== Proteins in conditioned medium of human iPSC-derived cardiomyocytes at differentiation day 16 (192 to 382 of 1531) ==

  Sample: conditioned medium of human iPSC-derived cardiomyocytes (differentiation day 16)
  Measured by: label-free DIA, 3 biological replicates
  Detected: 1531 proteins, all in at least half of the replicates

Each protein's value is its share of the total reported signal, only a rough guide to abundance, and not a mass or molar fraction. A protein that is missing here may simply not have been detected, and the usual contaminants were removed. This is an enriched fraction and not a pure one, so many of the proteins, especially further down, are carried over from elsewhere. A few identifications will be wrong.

192. CAPZA2 [P47755] — 0.073%
193. SPP1 [P10451] — 0.073%
194. BLMH [Q13867] — 0.073%
195. SPON1 [Q9HCB6] — 0.073%
196. HNRNPC [P07910] — 0.072%
197. MMP1 [P03956] — 0.072%
198. FKBP3 [Q00688] — 0.071%
199. NAP1L1 [P55209] — 0.071%
200. TPM4 [P67936] — 0.071%
201. IGFBP4 [P22692] — 0.071%, seen in 2 of 3
202. BCAM [P50895] — 0.071%
203. TGFBI [Q15582] — 0.071%
204. HSPB2 [Q16082] — 0.07%
205. PSMB1 [P20618] — 0.07%
206. CSPG4 [Q6UVK1] — 0.069%
207. CLEC11A [Q9Y240] — 0.069%
208. EMILIN2 [Q9BXX0] — 0.067%
209. HSPB1 [P04792] — 0.067%
210. RDX [P35241] — 0.067%
211. DCN [P07585] — 0.066%
212. DAG1 [Q14118] — 0.066%
213. ARPC4 [P59998] — 0.065%
214. LAMC1 [P11047] — 0.065%
215. PRKCSH [P14314] — 0.064%
216. EEF1D [P29692] — 0.064%
217. CRIP2 [P52943] — 0.063%
218. PSMA2 [P25787] — 0.063%
219. MYL9 [P24844] — 0.063%
220. LAMA2 [P24043] — 0.062%
221. HDGF [P51858] — 0.062%
222. DSTN [P60981] — 0.062%
223. TFPI [P10646] — 0.061%
224. HMGB1 [P09429] — 0.061%
225. COL14A1 [Q05707] — 0.061%
226. EEF1G [P26641] — 0.06%
227. CAP2 [P40123] — 0.059%
228. NUDC [Q9Y266] — 0.058%
229. VCAM1 [P19320] — 0.058%
230. RAN [P62826] — 0.058%
231. P4HB [P07237] — 0.058%
232. EEF1A1/EEF1A1P5 [P68104] — 0.058%
233. ADPRHL1 [Q8NDY3] — 0.058%
234. RNASE4 [P34096] — 0.057%
235. CASQ2 [O14958] — 0.057%
236. CLIC1 [O00299] — 0.057%
237. PSMA6 [P60900] — 0.056%
238. EMILIN1 [Q9Y6C2] — 0.055%
239. GM2A [P17900] — 0.054%
240. FBLN2 [P98095] — 0.054%
241. YWHAH [Q04917] — 0.054%
242. TUBB4B [P68371] — 0.054%
243. RTN4 [Q9NQC3] — 0.053%
244. NCL [P19338] — 0.053%
245. CASQ1 [P31415] — 0.053%
246. PTPRD [P23468] — 0.053%
247. RCN1 [Q15293] — 0.053%
248. APEX1 [P27695] — 0.052%
249. H1-5 [P16401] — 0.052%
250. WDR1 [O75083] — 0.052%
251. PTPRK [Q15262] — 0.051%
252. TPT1 [P13693] — 0.051%
253. PPBP [P02775] — 0.051%
254. IGLL5/IGLC1/IGLC2/… [B9A064] — 0.051%
255. ROBO1 [Q9Y6N7] — 0.051%
256. CSRP3 [P50461] — 0.05%
257. PSMA3 [P25788] — 0.049%
258. SEMA3A [Q14563] — 0.049%
259. PSME1 [Q06323] — 0.049%
260. SKP1 [P63208] — 0.049%
261. ANG [P03950] — 0.048%
262. COL22A1 [Q8NFW1] — 0.047%
263. FRZB [Q92765] — 0.047%
264. SERPINE2 [P07093] — 0.047%
265. GDI2 [P50395] — 0.047%
266. ISOC1 [Q96CN7] — 0.046%
267. TGFB2 [P61812] — 0.046%
268. CTTN [Q14247] — 0.046%
269. PSMB5 [P28074] — 0.046%
270. SNRPE [P62304] — 0.046%
271. HSPD1 [P10809] — 0.046%
272. ITM2B [Q9Y287] — 0.046%
273. NACA [E9PAV3] — 0.045%
274. ILF3 [Q12906] — 0.045%
275. MYL12B/MYL12A [O14950] — 0.045%
276. FMOD [Q06828] — 0.045%
277. PCBP1 [Q15365] — 0.045%
278. GDF15 [Q99988] — 0.045%
279. B4GAT1 [O43505] — 0.044%
280. INHBA [P08476] — 0.044%
281. FUS [P35637] — 0.044%
282. PGAM1 [P18669] — 0.044%
283. MARCKS [P29966] — 0.043%
284. SERPINI1 [Q99574] — 0.043%
285. TGFB1 [P01137] — 0.043%
286. NASP [P49321] — 0.043%
287. SLC39A10 [Q9ULF5] — 0.043%
288. USP14 [P54578] — 0.042%
289. S100A16 [Q96FQ6] — 0.042%
290. TXNRD1 [Q16881] — 0.042%
291. FRAS1 [Q86XX4] — 0.042%
292. PDGFD [Q9GZP0] — 0.042%
293. PRDX4 [Q13162] — 0.042%
294. PDLIM5 [Q96HC4] — 0.042%
295. TFG [Q92734] — 0.042%
296. HMGB3 [O15347] — 0.042%
297. SERPINE1 [P05121] — 0.042%
298. TIMP3 [P35625] — 0.042%
299. TGM2 [P21980] — 0.041%
300. NES [P48681] — 0.041%
301. FSCN1 [Q16658] — 0.041%
302. PXDN [Q92626] — 0.041%
303. MYL7 [Q01449] — 0.041%
304. H2BC12/H2BC12L/H2BC5/… [O60814] — 0.04%
305. HMGB2 [P26583] — 0.04%
306. APOD [P05090] — 0.04%
307. SLIT3 [O75094] — 0.04%
308. CAPZB [P47756] — 0.04%
309. CAP1 [Q01518] — 0.039%
310. PFN1 [P07737] — 0.039%
311. UBE2I [P63279] — 0.039%
312. TXNL1 [O43396] — 0.039%
313. ACAA2 [P42765] — 0.039%
314. FLNA [P21333] — 0.038%
315. LMNA [P02545] — 0.038%
316. STIP1 [P31948] — 0.038%
317. CLSTN3 [Q9BQT9] — 0.038%
318. KRT18 [P05783] — 0.038%
319. CUTA [O60888] — 0.037%
320. EEF1B2 [P24534] — 0.037%
321. MAPRE1 [Q15691] — 0.037%
322. MFAP2 [P55001] — 0.037%
323. ADAMTS7 [Q9UKP4] — 0.037%
324. LBP [P18428] — 0.037%
325. ATF6B [Q99941] — 0.037%
326. DBN1 [Q16643] — 0.036%
327. CANT1 [Q8WVQ1] — 0.036%
328. S100A13 [Q99584] — 0.036%
329. AHSA1 [O95433] — 0.036%
330. RBM8A [Q9Y5S9] — 0.036%
331. HRG [P04196] — 0.036%
332. ARPC2 [O15144] — 0.036%
333. MSN [P26038] — 0.035%
334. HNRNPU [Q00839] — 0.035%
335. SPTAN1 [Q13813] — 0.035%
336. LASP1 [Q14847] — 0.035%
337. LOXL3 [P58215] — 0.035%
338. CD63 [P08962] — 0.035%
339. HSPA1A/HSPA1B [P0DMV8] — 0.035%
340. PLD3 [Q8IV08] — 0.034%
341. MGAT5 [Q09328] — 0.034%
342. ARF4 [P18085] — 0.034%
343. A1BG [P04217] — 0.034%
344. UBE2N [P61088] — 0.034%
345. AXL [P30530] — 0.034%
346. CST3 [P01034] — 0.034%
347. ATP6AP2 [O75787] — 0.034%
348. GNPTG [Q9UJJ9] — 0.034%
349. ACTR3 [P61158] — 0.034%
350. HNRNPD [Q14103] — 0.034%
351. EIF3J [O75822] — 0.034%
352. BASP1 [P80723] — 0.033%, seen in 2 of 3
353. TKT [P29401] — 0.033%
354. LMNB1 [P20700] — 0.033%
355. CANX [P27824] — 0.033%
356. TXN [P10599] — 0.033%
357. COL4A1 [P02462] — 0.033%, seen in 2 of 3
358. RBBP4 [Q09028] — 0.033%
359. TTN [Q8WZ42] — 0.033%
360. CCN2 [P29279] — 0.032%
361. MDH2 [P40926] — 0.032%
362. SNRPD3 [P62318] — 0.032%
363. BMP1 [P13497] — 0.032%
364. EDF1 [O60869] — 0.032%
365. GAS6 [Q14393] — 0.032%
366. GAST [P01350] — 0.032%
367. GCNT2 [Q8N0V5] — 0.032%
368. COL16A1 [Q07092] — 0.032%
369. PARP1 [P09874] — 0.032%
370. CFI [P05156] — 0.032%
371. TMEM132A [Q24JP5] — 0.032%
372. ADAMTS19 [Q8TE59] — 0.031%
373. CAPZA1 [P52907] — 0.031%
374. C1R [P00736] — 0.031%
375. LAP3 [P28838] — 0.031%
376. CTSC [P53634] — 0.031%
377. SPOCK1 [Q08629] — 0.031%
378. ARCN1 [P48444] — 0.03%
379. NRP2 [O60462] — 0.03%
380. DNAJB11 [Q9UBS4] — 0.03%
381. PA2G4 [Q9UQ80] — 0.03%
382. OTUB1 [Q96FW1] — 0.03%